Title: 3,4-Dihydroxyphenylacetic acid sulfate

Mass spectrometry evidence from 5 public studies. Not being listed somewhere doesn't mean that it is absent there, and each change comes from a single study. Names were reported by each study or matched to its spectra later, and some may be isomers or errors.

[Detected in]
- urine (Homo sapiens)  2 studies
- blood plasma (Homo sapiens)  1 study
- blood serum (Mus musculus)  1 study
- blood plasma (Mus musculus)  1 study